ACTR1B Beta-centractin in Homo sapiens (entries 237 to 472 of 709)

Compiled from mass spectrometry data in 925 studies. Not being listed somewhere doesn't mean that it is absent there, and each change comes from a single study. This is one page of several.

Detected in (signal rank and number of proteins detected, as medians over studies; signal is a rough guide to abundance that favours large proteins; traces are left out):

* regulatory T cells	no. 1500 of 3100 (1 study)
* colon mucosa	no. 1500 of 3300 (3 studies, 920 to 2300)
* HMy2.C1R cells	no. 2300 of 7700 (1 study)
* Panc 10.05 cells	no. 1900 of 5500 (1 study)
* SaOS-2 cells	no. 1900 of 5400 (2 studies, 1500 to 2400)
* CD34+ bone marrow cells	no. 1700 of 4100 (1 study)
* KG-1 cells	no. 2000 of 6000 (1 study)
* D283 Med cells	no. 2600 of 9600 (1 study)
* PLB-985 cells	no. 2000 of 5900 (1 study)
* brown adipocytes	no. 1500 of 3100 (1 study)
* microglia	no. 2300 of 7200 (1 study)
* placenta barrier model	no. 2200 of 7000 (1 study)
* DAOY cells	no. 2100 of 5900 (2 studies, 1300 to 2800)
* valve interstitial cells	no. 2300 of 7600 (1 study)
* AsPC-1 cells	no. 1700 of 4000 (1 study)
* patient-derived glioblastoma cells	no. 1700 of 4100 (1 study)
* MCF10A cells	no. 2300 of 7400 (3 studies, 1400 to 3700)
* CD3+ T cells	no. 1500 of 3100 (1 study)
* HL-60 cells	no. 2000 of 5500 (2 studies, 1800 to 2300)
* bile duct	no. 1800 of 4600 (1 study)
* peripheral blood leukemia cells	no. 2000 of 5600 (3 studies, 1900 to 2900)
* MOLT-4 cells	no. 2100 of 6100 (1 study)
* AC16 cells	no. 2200 of 6500 (2 studies, 1000 to 3300)
* LX-2 cells	no. 2300 of 7300 (2 studies, 2000 to 2600)
* skeletal muscle	no. 1500 of 3100 (8 studies, middle half 820 to 1800)
* CD34+ hematopoietic stem/progenitor cells	no. 2300 of 7000 (1 study)
* OVCAR-8 cells	no. 2200 of 6300 (2 studies, 2000 to 2400)
* cardiac microtissue	no. 1600 of 3300 (1 study)
* SK-MEL-147 cells	no. 2500 of 8000 (1 study)
* iPSC-derived dopaminergic neurons	no. 2600 of 8800 (1 study)
* stratum corneum	no. 1600 of 3500 (1 study)
* SGBS preadipocytes	no. 1400 of 2600 (1 study)
* spleen	no. 1600 of 3200 (1 study)
* pancreatic tumor	no. 2500 of 8200 (2 studies, 2200 to 2800)
* motor cortex	no. 1500 of 3000 (1 study)
* Expi293F cells	no. 1600 of 3400 (1 study)
* HMC3 cells	no. 2500 of 8200 (1 study)
* NB1 cells	no. 2600 of 8300 (2 studies, 2400 to 2800)
* HepaRG cells	no. 1400 of 2400 (1 study)
* myoblasts	no. 1500 of 2700 (2 studies, 1400 to 1600)
* WI-38 cells	no. 1400 of 2500 (1 study)
* SK-OV-3 cells	no. 1500 of 2900 (1 study)
* 1BR3-hTERT cells	no. 2500 of 7400 (1 study)
* breast tumor	no. 2000 of 4900 (3 studies, 720 to 3400)
* muscle-tendon tissue	no. 1600 of 3000 (1 study)
* sputum	no. 1500 of 2600 (1 study)
* exocrine pancreas parenchyma	no. 2200 of 5900 (1 study)
* iPSC-derived myoblasts	no. 2200 of 5700 (1 study)
* interventricular septum	no. 2100 of 5400 (1 study)
* Tig120 fibroblasts	no. 1700 of 3500 (1 study)
* low-density neutrophils	no. 1600 of 3100 (1 study)
* skin-derived mast cells	no. 1800 of 4100 (1 study)
* AML blasts	no. 2100 of 5000 (1 study)
* BT-20 cells	no. 2300 of 6000 (2 studies, 1700 to 2800)
* CD4+ T cells	no. 2500 of 7700 (3 studies, 860 to 3700)
* MIA PaCa-2 cells	no. 2200 of 5700 (6 studies, 1100 to 4500)
* hippocampus	no. 1900 of 4100 (4 studies, 1000 to 3200)
* cortical neurons	no. 1400 of 2200 (1 study)
* OCI-AML3 cells	no. 2100 of 5100 (2 studies, 1800 to 2400)
* monocytes	no. 1700 of 3400 (2 studies, 1600 to 1800)
* ERα-CALUX cells	no. 2000 of 4700 (1 study)
* OCI cells	no. 1500 of 2600 (1 study)
* lentoid bodies	no. 2800 of 8700 (1 study)
* SupT1 cells	no. 1400 of 2300 (1 study)
* HEK293 cells	no. 2400 of 6600 (37 studies, middle half 1500 to 3300)
* DLD-1 cells	no. 2200 of 5600 (6 studies, 1400 to 2900)
* T47D cells	no. 2300 of 5900 (3 studies, 1900 to 3300)
* HepG2 cells	no. 2500 of 7200 (15 studies, middle half 1600 to 3000)
* Ramos cells	no. 2400 of 6600 (3 studies, 2300 to 2900)
* ECRF24 cells	no. 1700 of 3300 (1 study)
* prostate cancer cells	no. 3000 of 9600 (1 study)
* type 1 skeletal muscle fibers	no. 1300 of 1900 (1 study)
* aortic valve	no. 1900 of 3800 (1 study)
* midbrain organoids	no. 2000 of 4400 (2 studies, 1300 to 2700)
* lung tumor	no. 2100 of 4700 (5 studies, 1800 to 3700)
* HPAC cells	no. 2400 of 6100 (1 study)
* temporal artery	no. 2000 of 4200 (1 study)
* HFF-1 cells (Homo sapiens with Human betaherpesvirus 5)	no. 2200 of 5100 (1 study)
* VCaP cells	no. 2400 of 6300 (2 studies, 1200 to 3600)
* U2OS cells	no. 2300 of 5400 (17 studies, middle half 1700 to 3100)
* lung microvascular endothelial cells	no. 2100 of 4600 (1 study)
* colon	no. 2000 of 4400 (5 studies, 1200 to 2800)
* HEK293T cells	no. 2300 of 5700 (31 studies, middle half 1300 to 3100)
* lymph node	no. 1400 of 2000 (1 study)
* myoblasts (Homo sapiens with Zika virus)	no. 1800 of 3300 (1 study)
* OCI-AML2 cells	no. 2200 of 5200 (2 studies, 1600 to 2900)
* KGN cells	no. 2000 of 4200 (2 studies, 1900 to 2200)
* IMR-90 cells	no. 2700 of 7500 (1 study)
* osteoblasts	no. 2600 of 7100 (1 study)
* tonsil	no. 1900 of 3600 (2 studies, 880 to 2800)
* monocytes (Homo sapiens with Zika virus)	no. 1700 of 2800 (1 study)
* KARPAS-45 cells	no. 1800 of 3400 (1 study)
* A549-hACE2 cells (Homo sapiens with Severe acute respiratory syndrome coronavirus 2)	no. 2600 of 6700 (1 study)
* epidermis of skin equivalent	no. 1900 of 3700 (1 study)
* HCT116 cells	no. 2500 of 6500 (12 studies, middle half 2300 to 3200)
* neurons	no. 2400 of 5800 (1 study)
* perirhinal cortex	no. 2200 of 4900 (1 study)
* SKOV3-IP1 cells	no. 2500 of 6300 (1 study)
* kidney cortex	no. 2200 of 4600 (2 studies, 1300 to 3000)
* bone marrow mesenchymal stem cells	no. 2400 of 5500 (2 studies, 1900 to 2800)
* pluripotent stem cells	no. 2400 of 5600 (1 study)
* NCI-H1975 cells	no. 2400 of 5500 (2 studies, 1900 to 2800)
* C3A cells	no. 1900 of 3400 (1 study)
* NCI-H929 cells	no. 3000 of 8500 (1 study)
* K562 cells	no. 2500 of 6200 (13 studies, middle half 2000 to 3800)
* pancreatic neuroendocrine neoplasm	no. 2700 of 7000 (1 study)
* mesenchymal stem cells	no. 1900 of 3300 (3 studies, 1400 to 3100)
* pancreatic tumor epithelium	no. 1800 of 3200 (1 study)
* peripheral blood AML blasts	no. 2400 of 5500 (1 study)
* colorectal tumor	no. 2300 of 5100 (4 studies, 1400 to 3500)
* right atrium	no. 2400 of 5200 (2 studies, 1600 to 3100)
* tumor interstitial fluid	no. 1500 of 2200 (1 study)
* A549-hACE2 cells	no. 2700 of 6700 (1 study)
* SK-MEL-28 cells	no. 3400 of 11000 (1 study)
* LS180 cells	no. 3400 of 11000 (1 study)
* U937 cells	no. 2400 of 5400 (4 studies, 1500 to 3600)
* LOUCY cells	no. 2000 of 3600 (1 study)
* glomeruli	no. 2000 of 3800 (2 studies, 840 to 3200)
* trophoblast stem cells	no. 2200 of 4400 (1 study)
* BJ-5ta cells	no. 2600 of 6400 (1 study)
* differentiated neural progenitor cells	no. 2500 of 5900 (1 study)
* induced neurons	no. 2800 of 7000 (4 studies, 190 to 4300)
* glioma stem cells	no. 3100 of 8500 (2 studies, 1800 to 4300)
* Jurkat cells	no. 2700 of 6500 (13 studies, middle half 2300 to 3000)
* anterior lens capsule	no. 2400 of 5500 (1 study)
* MV4-11 cells	no. 2700 of 6700 (5 studies, 1500 to 3200)
* Patu-T cells	no. 1700 of 2800 (1 study)
* oral squamous cell carcinoma	no. 2200 of 4600 (1 study)
* liver	no. 2300 of 4800 (15 studies, middle half 1500 to 2600)
* double-positive cells	no. 2500 of 5800 (1 study)
* olfactory neuroepithelial cells	no. 1800 of 2900 (1 study)
* NCI-H838 cells	no. 1900 of 3100 (1 study)
* RPTEC/TERT1 cells	no. 1900 of 3300 (2 studies, 1600 to 2300)
* UPMM3 cells	no. 1900 of 3200 (1 study)
* colon organoids	no. 1900 of 3300 (3 studies, 600 to 3300)
* blood platelets	no. 2000 of 3700 (2 studies, 2000 to 2100)
* NT2-D1 cells	no. 2300 of 4800 (1 study)
* SCaBER cells	no. 2500 of 5400 (1 study)
* KM12 cells	no. 2800 of 6700 (1 study)
* pancreatic duct-like organoids	no. 2400 of 5200 (2 studies, 2400 to 2500)
* hepatocytes	no. 2200 of 4300 (6 studies, 1100 to 3500)
* Caki-2 cells	no. 1900 of 3300 (1 study)
* MDA-MB-231 cells	no. 2300 of 4500 (22 studies, middle half 1700 to 3100)
* THP-1 macrophages	no. 2400 of 4800 (4 studies, 1400 to 2900)
* NBL-S cells	no. 2100 of 3900 (1 study)
* macrophages	no. 2100 of 3900 (1 study)
* RD cells	no. 3000 of 7700 (2 studies, 2700 to 3300)
* hippocampal graft (Homo sapiens with Mus musculus)	no. 3000 of 7600 (1 study)
* Flp-In 293 cells	no. 3000 of 7700 (1 study)
* coronary artery smooth muscle cells	no. 2100 of 3600 (2 studies, 1800 to 2300)
* A549 cells	no. 2800 of 6700 (20 studies, middle half 2100 to 4000)
* enteroids	no. 2700 of 6300 (1 study)
* pancreatic cancer cells	no. 2900 of 7000 (2 studies, 2000 to 3800)
* ACHN cells	no. 2000 of 3400 (1 study)
* intestine	no. 1800 of 2600 (1 study)
* foreskin fibroblasts	no. 2900 of 7200 (1 study)
* stem cell-derived islets	no. 2400 of 4700 (1 study)
* occipital artery	no. 2200 of 4200 (1 study)
* fibroblasts	no. 2600 of 5700 (6 studies, 1200 to 4700)
* iPSC-derived podocytes	no. 2000 of 3400 (1 study)
* BEAS-2B cells	no. 2500 of 5100 (2 studies, 820 to 4200)
* HCC1937 cells	no. 2200 of 4100 (1 study)
* BE(2)-C cells	no. 3000 of 7400 (1 study)
* hepatic stellate cells	no. 2800 of 6400 (1 study)
* liver spheroids	no. 2700 of 5900 (1 study)
* skeletal muscle myotubes	no. 2100 of 3400 (2 studies, 1800 to 2300)
* LNCaP cells	no. 2800 of 6500 (4 studies, 2200 to 3200)
* 143B cells	no. 2400 of 4500 (1 study)
* A549 cells (Homo sapiens with Influenza A virus)	no. 2600 of 5600 (3 studies, 2000 to 3100)
* 22Rv1 cells	no. 2600 of 5200 (7 studies, 750 to 4000)
* SH-SY5Y cells	no. 3100 of 7500 (10 studies, middle half 1800 to 3600)
* stem cell-derived cardiomyocyte aggregates	no. 2300 of 4000 (1 study)
* mammary epithelial and breast cancer cell lines	no. 2400 of 4300 (1 study)
* KYSE-270 cells	no. 3300 of 8300 (1 study)
* ALL-SIL cells	no. 2100 of 3300 (1 study)
* H4 cells	no. 2600 of 5100 (1 study)
* 1321N1 cells	no. 3800 of 11000 (1 study)
* bronchial epithelial cells	no. 2700 of 5500 (1 study)
* RKO cells	no. 2700 of 5600 (6 studies, 1800 to 3000)
* THP-1 cells (Homo sapiens with Mycobacterium marinum)	no. 2000 of 3100 (1 study)
* bronchial epithelial cells (Homo sapiens with Severe acute respiratory syndrome-related coronavirus)	no. 2700 of 5400 (1 study)
* HUVEC	no. 3000 of 6800 (2 studies, 2500 to 3500)
* THP-1 cells	no. 2400 of 4400 (6 studies, 1800 to 3200)
* P12-ICHIKAWA cells	no. 2100 of 3300 (1 study)
* SK-BR-3 cells	no. 2100 of 3200 (1 study)
* LM3 cells	no. 2700 of 5300 (1 study)
* dermal microvascular endothelial cells	no. 3000 of 6700 (2 studies, 1500 to 4500)
* MCF-7 cells	no. 2500 of 4700 (23 studies, middle half 1700 to 3400)
* SW48 cells	no. 2100 of 3400 (1 study)
* brain microvascular endothelial cells	no. 2600 of 4900 (3 studies, 1000 to 4900)
* Capan-2 cells	no. 2600 of 4900 (1 study)
* induced pluripotent stem cells	no. 3300 of 7900 (10 studies, middle half 1300 to 4800)
* HaCaT cells	no. 3400 of 8400 (3 studies, 1300 to 4700)
* MD55A3 cells	no. 3300 of 7700 (1 study)
* A549-ACE2 cells (Homo sapiens with Severe acute respiratory syndrome-related coronavirus)	no. 2800 of 5700 (1 study)
* OKF6/TERT1 cells	no. 2400 of 4100 (1 study)
* MOLT-16 cells	no. 2200 of 3400 (1 study)
* BLM cells	no. 3300 of 7700 (1 study)
* N/TERT keratinocytes	no. 2600 of 4700 (1 study)
* H1975 cells	no. 2100 of 3000 (1 study)
* A549 cells (Homo sapiens with Severe acute respiratory syndrome coronavirus 2)	no. 2200 of 3600 (3 studies, 1800 to 4500)
* medulloblastoma	no. 3300 of 7700 (2 studies, 2500 to 4100)
* SK-N-BE(2) cells	no. 3000 of 6600 (2 studies, 2500 to 3600)
* HAP1 cells	no. 3200 of 7100 (8 studies, middle half 2700 to 3700)
* HSB-2 cells	no. 2200 of 3300 (1 study)
* soleus muscle	no. 2600 of 4700 (2 studies, 1600 to 3500)
* skin tumor	no. 3000 of 6500 (1 study)
* CCRF-CEM cells	no. 2300 of 3600 (1 study)
* colon goblet cells	no. 3100 of 6800 (1 study)
* HPB-ALL cells	no. 2200 of 3200 (1 study)
* T2 cells	no. 2600 of 4700 (1 study)
* bronchial epithelial cells (Homo sapiens with Severe acute respiratory syndrome coronavirus 2)	no. 2800 of 5400 (1 study)
* SCC61 cells	no. 2200 of 3300 (1 study)
* Ishikawa cells	no. 2800 of 5400 (2 studies, 1600 to 4000)
* dermal lymphatic endothelial cells	no. 2600 of 4600 (1 study)
* Caki-1 cells	no. 2200 of 3400 (1 study)
* GAMG cells	no. 3200 of 7000 (2 studies, 2500 to 4000)
* giant cell tumor of bone cells	no. 3300 of 7000 (1 study)
* synovial membrane	no. 3300 of 7000 (1 study)
* A673 cells	no. 3000 of 5900 (2 studies, 2400 to 3600)
* osteosarcoma cells	no. 3300 of 7100 (1 study)
* LS174T cells	no. 2300 of 3500 (1 study)
* HT-1080 cells	no. 2800 of 5000 (5 studies, 1200 to 5500)
* MDA-MB-468 cells	no. 3200 of 6700 (3 studies, 1800 to 4500)
* NCI-H1650 cells	no. 2300 of 3300 (1 study)
* JJN-3 cells	no. 3600 of 8400 (1 study)
* acute myeloid leukemia cells	no. 2600 of 4300 (1 study)
* diffuse intrinsic pontine glioma cells	no. 2400 of 3800 (1 study)
* SW1990 cells	no. 3300 of 7000 (1 study)
* pancreatic cancer cell lines	no. 2400 of 3500 (1 study)
* HT-29 cells	no. 3800 of 9100 (3 studies, 3300 to 5100)
* CD4+CCR6+ T cells	no. 2800 of 5000 (1 study)
* OECM-1 cells	no. 3300 of 6700 (1 study)
* liver sinusoidal endothelial cells	no. 3300 of 6800 (1 study)
* HLE-B3 cells	no. 2800 of 4600 (1 study)
* OPM-2 cells	no. 3600 of 8100 (1 study)